# Arabidopsis thaliana CYP71B3 – Cytochrome P450 71B3

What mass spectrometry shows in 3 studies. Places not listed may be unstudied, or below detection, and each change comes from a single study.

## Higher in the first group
- ciaf1-1 mutant vs wild type Col-0 — leaves of mature rosette of Arabidopsis thaliana — 1.9-fold (n=2)
- Cvi-0 vs Col-0, imbibed seeds, polysomal fraction — seeds of Arabidopsis thaliana accession Cvi-0 vs seeds of Arabidopsis thaliana accession Col-0 — quantified only in Cvi IM poly (n=3)
- nitrogen starvation vs control with nitrogen, in atg5 knockout — Arabidopsis thaliana plants — 3.4-fold (n=4)
- nitrogen starvation vs control with nitrogen, in atg8 nine-gene mutant — Arabidopsis thaliana plants — quantified only in atg8 N starvation (n=4)